== SEZ6L, Seizure 6-like protein, Homo sapiens [Q9BYH1] ==

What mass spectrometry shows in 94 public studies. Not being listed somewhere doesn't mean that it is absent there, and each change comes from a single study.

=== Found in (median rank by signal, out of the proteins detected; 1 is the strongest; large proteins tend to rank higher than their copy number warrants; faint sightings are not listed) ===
cerebrospinal fluid  rank 200 of 760 (28 studies, middle half 180 to 240)
Ewing sarcoma cells  rank 690 of 7300 (1 study)
medulloblastoma tumor  rank 1000 of 8300 (1 study)
vitreous humor  rank 290 of 640 (1 study)
medulloblastoma  rank 1200 of 7700 (2 studies, 990 to 1500)
aqueous humor  rank 690 of 1500 (2 studies, 650 to 720)
diffuse intrinsic pontine glioma cells  rank 1400 of 4100 (1 study)
brain  rank 1900 of 5100 (3 studies, 1700 to 3500)
urine  rank 1300 of 2200 (2 studies, 1200 to 1300)
NBL-S cells  rank 1800 of 3900 (1 study)
induced neurons  rank 2800 of 8700 (2 studies, 1500 to 4100)
CA1 region of hippocampus  rank 2300 of 5300 (1 study)
COR-L24 cells  rank 2900 of 8500 (1 study)
dentate gyrus  rank 2300 of 4900 (1 study)
KCNR cells  rank 3100 of 8700 (1 study)
prefrontal cortex  rank 3100 of 8500 (1 study)
hippocampus  rank 2400 of 5000 (2 studies, 2300 to 2500)
cerebral cortex  rank 2600 of 5600 (3 studies, 2000 to 3700)
NCI-H1568 cells  rank 2900 of 7200 (1 study)
temporal cortex  rank 2500 of 4800 (2 studies, 2300 to 2700)
hippocampal graft (Homo sapiens with Mus musculus)  rank 3200 of 7600 (1 study)
perirhinal cortex  rank 2600 of 4900 (1 study)
high-grade glioma  rank 2200 of 3500 (2 studies, 1600 to 2900)
IMR-32 cells  rank 2200 of 3200 (1 study)
cerebral organoids  rank 3100 of 6100 (1 study)
iPSC-derived cortical neurons  rank 2700 of 4600 (1 study)
glioblastoma  rank 3100 of 6000 (2 studies, 950 to 5200)
entorhinal cortex  rank 2800 of 4800 (1 study)
Merkel cell carcinoma xenograft tumor (Homo sapiens with Mus musculus)  rank 4100 of 11000 (1 study)
frontal cortex  rank 3200 of 5500 (2 studies, 2200 to 4200)
substantia nigra  rank 3200 of 5200 (1 study)
SH-SY5Y cells  rank 3900 of 7900 (4 studies, 3700 to 4400)
iPSC-derived neurons  rank 3700 of 6800 (4 studies, 2300 to 4100)
LGG275 astrocytoma cells  rank 3400 of 5300 (1 study)
iPSC-derived midbrain dopaminergic neurons  rank 3800 of 6800 (2 studies, 3500 to 4200)
iPSC-derived dopaminergic neurons  rank 5100 of 8800 (1 study)
NCI-H660 cells  rank 5300 of 9500 (1 study)
iPSC-derived neural cells  rank 5000 of 8300 (1 study)
pancreatic islets  rank 4800 of 6900 (1 study)
Mast97 cells  rank 5700 of 8700 (1 study)
MAST109 cells  rank 5900 of 8700 (1 study)
iPSC-derived cardiomyocytes  rank 7200 of 11000 (1 study)

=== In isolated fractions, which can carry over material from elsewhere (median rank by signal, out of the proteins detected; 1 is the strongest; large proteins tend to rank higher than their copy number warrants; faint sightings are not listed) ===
cerebrospinal fluid, bead-enriched fraction  rank 100 of 880 (1 study)
NB-19 cells, culture medium  rank 99 of 750 (1 study)
Kelly cells, culture medium  rank 110 of 690 (1 study)
cerebrospinal fluid, depleted of abundant proteins  rank 180 of 1500 (2 studies, 150 to 200)
1411H cells, culture medium  rank 200 of 990 (1 study)
cerebrospinal fluid, extracellular vesicles  rank 360 of 1300 (1 study)
NCI-H2081 cells, culture medium  rank 420 of 1400 (1 study)
neuroblastoma xenograft, plasma membrane  rank 1100 of 4400 (1 study)
NBL-S cells, plasma membrane  rank 1200 of 4800 (1 study)

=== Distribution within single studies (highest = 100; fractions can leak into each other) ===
COR-L24 cells 100, TT cells 5

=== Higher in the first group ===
amniotic fluid supernatant from human fetal pregnancies | myelomeningocele vs healthy fetuses | quantified only in myelomeningocele (n=18)
10-week cortical organoids differentiated from human induced pluripotent stem cells vs human induced pluripotent stem cells (UCLiOO017-A-1 line) | cortical organoids (IDMA medium) vs undifferentiated iPSCs | quantified only in IDMA organoid (n=3)
10-week cortical organoids differentiated from human induced pluripotent stem cells vs human induced pluripotent stem cells (UCLiOO017-A-1 line) | cortical organoids (BrainPhys medium) vs undifferentiated iPSCs | quantified only in BrainPhys organoid (n=3)
human hiPSC-derived Ngn2-induced neurons vs human hiPSCs | Ngn2-induced neurons (18 days) vs hiPSCs | 6× (n=2)
human iPSC-derived cells carrying doxycycline-inducible NGN2, cultured feeder-free | day 7 of neuronal induction vs undifferentiated iPSCs | quantified only in Day 7 neurons (n=3)
human iPSC-derived cells carrying doxycycline-inducible NGN2, cultured feeder-free | day 14 of neuronal induction vs undifferentiated iPSCs | quantified only in Day 14 neurons (n=3)
human KOLF2.1J iPSCs differentiated into neurons in culture | day 3 of neuronal differentiation vs undifferentiated iPSCs | quantified only in day 3 (n=5)
human KOLF2.1J iPSCs differentiated into neurons in culture | day 7 of neuronal differentiation vs undifferentiated iPSCs | quantified only in day 7 (n=5)
human KOLF2.1J iPSCs differentiated into neurons in culture | day 14 of neuronal differentiation vs undifferentiated iPSCs | quantified only in day 14 (n=5)
human KOLF2.1J iPSCs differentiated into neurons in culture | day 21 of neuronal differentiation vs undifferentiated iPSCs | quantified only in day 21 (n=5)
human OCI-Ly18 diffuse large B cell lymphoma cells | DOT1L inhibitor plus EZH2 inhibitor vs DMSO | 2.7× (n=4)
human WaGa Merkel cell carcinoma cells | TA shRNA knockdown vs no knockdown, both with doxycycline for 9 days | 2.8× (n=3)

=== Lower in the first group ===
cerebrospinal fluid from human patients | subarachnoid hemorrhage vs control | 1.8× (n=4)
human iPSC-derived (KOLF2.1J) neurons differentiated for 21 days | HSV-1 (MOI 0.1, 5 days) vs mock infection | 1.9× (n=3)
human iPSC-derived (KOLF2.1J) neurons differentiated for 21 days | HSV-1 (MOI 1, 5 days) vs mock infection | 2.1× (n=3)
laser-microdissected grey matter of temporal cortex from human post-mortem brain | semantic dementia vs non-demented controls | 1.6× (n=22)

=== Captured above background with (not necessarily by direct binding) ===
streptavidin pull-downs from patient-derived glioblastoma culture U3017MG | endocytosed biotinylated capture vs control capture, hypoxia | 17× (n=3)

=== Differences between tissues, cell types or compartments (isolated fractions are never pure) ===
extracellular vesicles isolated by density gradient from postmortem brain tissue of individuals with Alzheimer's disease | density fraction 4 (endo-lysosomal-enriched EVs) vs fraction 1 (plasma membrane-enriched EVs) | 3.2× higher (n=8)
extracellular vesicles isolated by density gradient from postmortem brain tissue of individuals with Alzheimer's disease | density fraction 7 (mitochondria-enriched EVs) vs fraction 4 (endo-lysosomal-enriched EVs) | 1.9× lower (n=8)
cortical brain tissue of healthy adult humans | isolated cerebral vessels vs bulk cortical tissue | 13× lower (n=4)
Homo sapiens cerebrospinal fluid | extracellular vesicles vs input CSF | 3.2× lower (n=2, technical repeats)